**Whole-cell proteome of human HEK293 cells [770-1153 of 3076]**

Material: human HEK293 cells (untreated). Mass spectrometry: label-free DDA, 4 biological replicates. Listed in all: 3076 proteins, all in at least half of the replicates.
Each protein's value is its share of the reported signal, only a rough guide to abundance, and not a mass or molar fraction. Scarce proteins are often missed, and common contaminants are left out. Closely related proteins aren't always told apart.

| gene | abundance (%) | detected in |
| --- | --- | --- |
| TOMM20 | 0.023 | 2/4 |
| GOT2 | 0.023 | 4/4 |
| GLA | 0.023 | 4/4 |
| GNPDA1 | 0.023 | 4/4 |
| DDX39A | 0.023 | 4/4 |
| CNN3 | 0.023 | 4/4 |
| COPB1 | 0.023 | 4/4 |
| TOMM34 | 0.023 | 4/4 |
| LRRC47 | 0.023 | 4/4 |
| RTN4 | 0.023 | 4/4 |
| PFN2 | 0.023 | 4/4 |
| AP1B1 | 0.023 | 4/4 |
| UBQLN4 | 0.022 | 4/4 |
| BCLAF1 | 0.022 | 4/4 |
| NUP62 | 0.022 | 4/4 |
| HEBP2 | 0.022 | 4/4 |
| THOC2 | 0.022 | 4/4 |
| MARS1 | 0.022 | 4/4 |
| NDUFS3 | 0.022 | 4/4 |
| TSR1 | 0.022 | 4/4 |
| NDUFA4 | 0.022 | 3/4 |
| GATD3 | 0.022 | 4/4 |
| ACTR2 | 0.022 | 4/4 |
| NAMPT | 0.022 | 4/4 |
| NDUFS1 | 0.022 | 4/4 |
| PDAP1 | 0.022 | 4/4 |
| SORD | 0.022 | 4/4 |
| AP2A1 | 0.022 | 4/4 |
| PSMD7 | 0.022 | 4/4 |
| AK1 | 0.022 | 4/4 |
| TIMM50 | 0.022 | 4/4 |
| EIF4E | 0.021 | 4/4 |
| RAB2A/RAB2B | 0.021 | 4/4 |
| BLMH | 0.021 | 4/4 |
| UBE2C | 0.021 | 4/4 |
| HNRNPDL | 0.021 | 4/4 |
| CKAP5 | 0.021 | 4/4 |
| RAB14 | 0.021 | 4/4 |
| VPS35 | 0.021 | 4/4 |
| EIF3H | 0.021 | 4/4 |
| SUMO1/SUMO1P1 | 0.021 | 4/4 |
| PPM1G | 0.021 | 4/4 |
| TPD52 | 0.021 | 4/4 |
| GSPT1 | 0.021 | 4/4 |
| GINS4 | 0.021 | 4/4 |
| RAI14 | 0.021 | 3/4 |
| MAP2K2 | 0.021 | 3/4 |
| ALDH9A1 | 0.021 | 4/4 |
| VAT1 | 0.021 | 4/4 |
| GPS1 | 0.021 | 4/4 |
| CMPK1 | 0.021 | 4/4 |
| HNRNPH2 | 0.021 | 4/4 |
| ANKRD17 | 0.021 | 4/4 |
| PSMD6 | 0.021 | 4/4 |
| SF1 | 0.02 | 4/4 |
| EIF4G2 | 0.02 | 4/4 |
| MAPRE2 | 0.02 | 4/4 |
| CYB5R3 | 0.02 | 4/4 |
| EPB41L2 | 0.02 | 4/4 |
| UBA2 | 0.02 | 4/4 |
| IGF2BP3 | 0.02 | 4/4 |
| RBM14 | 0.02 | 4/4 |
| SEC23A | 0.02 | 4/4 |
| RPL10A | 0.02 | 4/4 |
| CTNNA1 | 0.02 | 4/4 |
| TRMT112 | 0.02 | 3/4 |
| CYB5B | 0.02 | 4/4 |
| OCIAD1 | 0.02 | 4/4 |
| ATP5MG | 0.02 | 4/4 |
| UQCRB | 0.02 | 4/4 |
| TBCB | 0.02 | 4/4 |
| CKAP4 | 0.02 | 4/4 |
| SRP68 | 0.02 | 4/4 |
| EEF1A2 | 0.02 | 4/4 |
| NAA10 | 0.02 | 4/4 |
| SCAMP3 | 0.02 | 4/4 |
| GNL3 | 0.02 | 4/4 |
| ISOC1 | 0.02 | 4/4 |
| SNX2 | 0.02 | 4/4 |
| RPL26L1/RPL26 | 0.02 | 2/4 |
| DIABLO | 0.02 | 4/4 |
| MTREX | 0.02 | 4/4 |
| ABCF2 | 0.02 | 4/4 |
| NAA50 | 0.02 | 4/4 |
| CDK4 | 0.02 | 4/4 |
| MDC1 | 0.02 | 4/4 |
| ARPC3 | 0.02 | 3/4 |
| CCAR2 | 0.02 | 4/4 |
| AMOT | 0.019 | 4/4 |
| DDX19A/DDX19B | 0.019 | 4/4 |
| PCNP | 0.019 | 4/4 |
| DYNC1I2 | 0.019 | 4/4 |
| ZC3H15 | 0.019 | 4/4 |
| NANS | 0.019 | 4/4 |
| ARPC1A | 0.019 | 4/4 |
| ENSA | 0.019 | 4/4 |
| TFAM | 0.019 | 4/4 |
| IDH1 | 0.019 | 4/4 |
| AASDHPPT | 0.019 | 4/4 |
| GRPEL1 | 0.019 | 4/4 |
| ENAH | 0.019 | 4/4 |
| RCN1 | 0.019 | 4/4 |
| NOP53 | 0.019 | 4/4 |
| GIGYF2 | 0.019 | 4/4 |
| CSTF2T | 0.019 | 4/4 |
| UMPS | 0.019 | 4/4 |
| PSMD10 | 0.019 | 4/4 |
| ALDH2 | 0.019 | 4/4 |
| MRPL43 | 0.019 | 4/4 |
| RCN2 | 0.019 | 4/4 |
| TPD52L2 | 0.019 | 4/4 |
| G6PD | 0.019 | 4/4 |
| EIF3J | 0.019 | 4/4 |
| PRKAR2A | 0.019 | 4/4 |
| NCAPG | 0.019 | 4/4 |
| NAA15 | 0.019 | 4/4 |
| SCO2 | 0.019 | 4/4 |
| RPA2 | 0.019 | 4/4 |
| CFAP298 | 0.019 | 4/4 |
| PRMT5 | 0.019 | 4/4 |
| CPSF7 | 0.019 | 4/4 |
| MTHFD2 | 0.019 | 4/4 |
| DTYMK | 0.019 | 4/4 |
| NUP43 | 0.019 | 4/4 |
| UBXN1 | 0.019 | 4/4 |
| LMAN2 | 0.019 | 4/4 |
| PDXK | 0.019 | 4/4 |
| TOMM70 | 0.019 | 4/4 |
| CORO1C | 0.019 | 4/4 |
| IBA57 | 0.019 | 4/4 |
| JPT1 | 0.019 | 4/4 |
| COPE | 0.019 | 4/4 |
| ABRACL | 0.019 | 3/4 |
| ZMPSTE24 | 0.018 | 4/4 |
| NGDN | 0.018 | 4/4 |
| MYG1 | 0.018 | 4/4 |
| CHCHD2/CHCHD2P9 | 0.018 | 4/4 |
| SBDS | 0.018 | 4/4 |
| WDR77 | 0.018 | 4/4 |
| DENR | 0.018 | 4/4 |
| SF3B6 | 0.018 | 4/4 |
| TSN | 0.018 | 4/4 |
| DIS3 | 0.018 | 4/4 |
| AIMP1 | 0.018 | 4/4 |
| BZW2 | 0.018 | 4/4 |
| ADI1 | 0.018 | 4/4 |
| FKBP5 | 0.018 | 4/4 |
| MAPK1 | 0.018 | 4/4 |
| SRRM1 | 0.018 | 4/4 |
| CFL2 | 0.018 | 3/4 |
| TXNL1 | 0.018 | 4/4 |
| ALDH18A1 | 0.018 | 4/4 |
| ERLIN2 | 0.018 | 4/4 |
| LAMTOR5 | 0.018 | 4/4 |
| COPS4 | 0.018 | 4/4 |
| SH3GL1 | 0.018 | 4/4 |
| BTF3L4 | 0.018 | 4/4 |
| FAM50A | 0.018 | 4/4 |
| NAF1 | 0.018 | 4/4 |
| AIMP2 | 0.018 | 4/4 |
| CYC1 | 0.018 | 4/4 |
| AKR1A1 | 0.018 | 4/4 |
| MYL12A/MYL12B/MYL9 | 0.018 | 4/4 |
| SRI | 0.018 | 4/4 |
| EXOSC2 | 0.018 | 4/4 |
| YTHDF2 | 0.018 | 4/4 |
| NAE1 | 0.018 | 4/4 |
| PPID | 0.018 | 4/4 |
| SRSF1 | 0.018 | 3/4 |
| ARHGAP1 | 0.018 | 4/4 |
| SRSF11 | 0.018 | 4/4 |
| LSM8 | 0.017 | 4/4 |
| GRB2 | 0.017 | 4/4 |
| SLIRP | 0.017 | 3/4 |
| ACOT7 | 0.017 | 4/4 |
| UCK2 | 0.017 | 4/4 |
| IDI1 | 0.017 | 4/4 |
| UBE2I | 0.017 | 4/4 |
| GCN1 | 0.017 | 4/4 |
| CHD4 | 0.017 | 4/4 |
| PSME2 | 0.017 | 3/4 |
| TOM1 | 0.017 | 4/4 |
| SCYL2 | 0.017 | 3/4 |
| POLE3 | 0.017 | 4/4 |
| HTATSF1 | 0.017 | 4/4 |
| ADISSP | 0.017 | 4/4 |
| DFFA | 0.017 | 4/4 |
| SGTA | 0.017 | 4/4 |
| ATP6V1A | 0.017 | 4/4 |
| RNH1 | 0.017 | 4/4 |
| IRS4 | 0.017 | 4/4 |
| HMGN5 | 0.017 | 4/4 |
| UBA3 | 0.017 | 4/4 |
| CARHSP1 | 0.017 | 4/4 |
| SLC16A1 | 0.017 | 3/4 |
| NDUFAF3 | 0.017 | 4/4 |
| SF3A2 | 0.017 | 4/4 |
| LETM1 | 0.017 | 4/4 |
| ANXA2/ANXA2P2 | 0.017 | 4/4 |
| PPIL1 | 0.017 | 4/4 |
| AIP | 0.017 | 4/4 |
| RAVER1 | 0.016 | 4/4 |
| DNMT1 | 0.016 | 4/4 |
| AP2B1 | 0.016 | 4/4 |
| CHTOP | 0.016 | 4/4 |
| PPP2CA/PPP2CB | 0.016 | 4/4 |
| NOC4L | 0.016 | 4/4 |
| PPIL4 | 0.016 | 4/4 |
| SRPRB | 0.016 | 4/4 |
| POLDIP3 | 0.016 | 4/4 |
| PPP1R7 | 0.016 | 4/4 |
| CTTN | 0.016 | 4/4 |
| GNAI3 | 0.016 | 4/4 |
| HMOX1 | 0.016 | 4/4 |
| MAD2L1 | 0.016 | 4/4 |
| SLC35A4 | 0.016 | 3/4 |
| SH3BGRL | 0.016 | 4/4 |
| HDDC2 | 0.016 | 4/4 |
| ATP5MK | 0.016 | 4/4 |
| PFDN4 | 0.016 | 4/4 |
| ATAD3A | 0.016 | 4/4 |
| ATAD3B | 0.016 | 4/4 |
| GCSH | 0.016 | 3/4 |
| NDUFA5 | 0.016 | 4/4 |
| ECI1 | 0.016 | 4/4 |
| SRP54 | 0.016 | 4/4 |
| PAFAH1B3 | 0.016 | 4/4 |
| MYBBP1A | 0.016 | 4/4 |
| NUCKS1 | 0.016 | 4/4 |
| PEA15 | 0.016 | 4/4 |
| XPOT | 0.016 | 4/4 |
| S100A11 | 0.016 | 2/4 |
| ARPC5 | 0.016 | 4/4 |
| NUMA1 | 0.016 | 4/4 |
| SEC22B | 0.016 | 4/4 |
| KPNA4 | 0.016 | 4/4 |
| SPTBN1 | 0.016 | 4/4 |
| PGAM5 | 0.015 | 4/4 |
| FSCN1 | 0.015 | 4/4 |
| EXOSC3 | 0.015 | 4/4 |
| GSTO1 | 0.015 | 4/4 |
| NSFL1C | 0.015 | 4/4 |
| UAP1 | 0.015 | 4/4 |
| TCEA1 | 0.015 | 4/4 |
| MIX23 | 0.015 | 4/4 |
| SLC25A10 | 0.015 | 4/4 |
| ACYP1 | 0.015 | 4/4 |
| SNRPC | 0.015 | 4/4 |
| SAFB2 | 0.015 | 4/4 |
| ESYT1 | 0.015 | 4/4 |
| RO60 | 0.015 | 4/4 |
| DYNC1LI1 | 0.015 | 4/4 |
| CRYZ | 0.015 | 4/4 |
| TFRC | 0.015 | 4/4 |
| FAM136A | 0.015 | 4/4 |
| SMAP | 0.015 | 4/4 |
| DAP3 | 0.015 | 4/4 |
| SAFB | 0.015 | 4/4 |
| MTHFD1L | 0.015 | 4/4 |
| CSNK2B | 0.015 | 4/4 |
| XRN2 | 0.015 | 4/4 |
| PSME1 | 0.015 | 4/4 |
| AHCYL1 | 0.015 | 4/4 |
| KTN1 | 0.015 | 4/4 |
| MANF | 0.015 | 4/4 |
| DCXR | 0.015 | 4/4 |
| CUL4B | 0.015 | 4/4 |
| PGRMC2 | 0.015 | 4/4 |
| PLIN3 | 0.015 | 4/4 |
| ERP44 | 0.015 | 4/4 |
| SMU1 | 0.015 | 4/4 |
| FKBP2 | 0.015 | 3/4 |
| MSH2 | 0.015 | 4/4 |
| PPP1CB | 0.015 | 4/4 |
| UBQLN1 | 0.015 | 4/4 |
| IARS2 | 0.015 | 4/4 |
| FARSB | 0.015 | 4/4 |
| SMARCC1 | 0.015 | 4/4 |
| WDR82 | 0.015 | 3/4 |
| QKI | 0.015 | 4/4 |
| RHEB | 0.014 | 4/4 |
| KIF5B | 0.014 | 4/4 |
| FDFT1 | 0.014 | 4/4 |
| PRPSAP2 | 0.014 | 4/4 |
| RRM2 | 0.014 | 4/4 |
| SCP2 | 0.014 | 4/4 |
| FKBP10 | 0.014 | 4/4 |
| TCOF1 | 0.014 | 4/4 |
| CDC5L | 0.014 | 4/4 |
| FXR1 | 0.014 | 4/4 |
| ATOX1 | 0.014 | 4/4 |
| UBE2G1 | 0.014 | 4/4 |
| BAG6 | 0.014 | 4/4 |
| FUS | 0.014 | 4/4 |
| SCFD1 | 0.014 | 4/4 |
| METAP2 | 0.014 | 4/4 |
| EML4 | 0.014 | 4/4 |
| CIAPIN1 | 0.014 | 4/4 |
| LMNB2 | 0.014 | 4/4 |
| CORO1B | 0.014 | 4/4 |
| MTA2 | 0.014 | 4/4 |
| MAT2B | 0.014 | 4/4 |
| THRAP3 | 0.014 | 4/4 |
| TMED2 | 0.014 | 4/4 |
| NIPSNAP1 | 0.014 | 3/4 |
| NTPCR | 0.014 | 4/4 |
| POLR1C | 0.014 | 4/4 |
| HMBS | 0.014 | 3/4 |
| GNB2 | 0.014 | 4/4 |
| CARM1 | 0.014 | 4/4 |
| LMAN1 | 0.014 | 4/4 |
| APEH | 0.014 | 4/4 |
| RAB5A | 0.014 | 4/4 |
| NAT10 | 0.014 | 4/4 |
| CPOX | 0.014 | 4/4 |
| BPNT1 | 0.014 | 4/4 |
| DDX46 | 0.014 | 4/4 |
| GALNT2 | 0.014 | 4/4 |
| BLVRA | 0.014 | 4/4 |
| PAFAH1B1 | 0.014 | 4/4 |
| USP39 | 0.014 | 4/4 |
| GFM1 | 0.014 | 4/4 |
| SEC61A1/SEC61A2 | 0.014 | 4/4 |
| ACSL4 | 0.014 | 4/4 |
| YBX3 | 0.014 | 4/4 |
| NOMO3/NOMO2 | 0.014 | 4/4 |
| PPP1R14B | 0.014 | 3/4 |
| RBX1 | 0.014 | 4/4 |
| WDR1 | 0.014 | 4/4 |
| NUP50 | 0.014 | 4/4 |
| DCPS | 0.014 | 4/4 |
| ANXA11 | 0.014 | 4/4 |
| CHCHD3 | 0.014 | 4/4 |
| UCHL5 | 0.014 | 4/4 |
| HM13 | 0.013 | 4/4 |
| SPCS2 | 0.013 | 4/4 |
| PPP2R2A | 0.013 | 4/4 |
| VPS26A | 0.013 | 4/4 |
| PRPF31 | 0.013 | 4/4 |
| PAM16 | 0.013 | 4/4 |
| SNRPB2 | 0.013 | 4/4 |
| EIF5B | 0.013 | 4/4 |
| KIF11 | 0.013 | 4/4 |
| NMT1 | 0.013 | 4/4 |
| PPAT | 0.013 | 4/4 |
| NDUFB10 | 0.013 | 3/4 |
| ACOT13 | 0.013 | 4/4 |
| ATP6V1C1 | 0.013 | 4/4 |
| HIGD1A | 0.013 | 4/4 |
| EWSR1 | 0.013 | 4/4 |
| ATP6V1G1/ATP6V1G2 | 0.013 | 4/4 |
| UPF1 | 0.013 | 4/4 |
| DBN1 | 0.013 | 4/4 |
| MRFAP1 | 0.013 | 4/4 |
| UBE2S | 0.013 | 3/4 |
| EIF4A2 | 0.013 | 4/4 |
| WDR12 | 0.013 | 3/4 |
| TIMM44 | 0.013 | 4/4 |
| PGM2 | 0.013 | 4/4 |
| TIAL1 | 0.013 | 4/4 |
| CRK | 0.013 | 4/4 |
| ZW10 | 0.013 | 4/4 |
| FAF2 | 0.013 | 4/4 |
| NOP58 | 0.013 | 4/4 |
| SERPINB6 | 0.013 | 4/4 |
| GSTK1 | 0.013 | 4/4 |
| CISD2 | 0.013 | 4/4 |
| DNM2 | 0.013 | 4/4 |
| ILKAP | 0.013 | 4/4 |
| LSM12 | 0.013 | 4/4 |
| PSIP1 | 0.013 | 4/4 |
| ACTL6A | 0.013 | 4/4 |
| ARL8B | 0.013 | 4/4 |
| ACBD3 | 0.013 | 4/4 |
| SMC2 | 0.013 | 4/4 |
| UGGT1 | 0.013 | 4/4 |
| NSUN2 | 0.013 | 4/4 |
| TWF2 | 0.013 | 4/4 |
| HDGFL2 | 0.013 | 3/4 |
| PPA2 | 0.013 | 4/4 |
| GTPBP1 | 0.013 | 4/4 |
| PMM2 | 0.013 | 4/4 |
| XPNPEP1 | 0.013 | 4/4 |
| CHMP5 | 0.013 | 4/4 |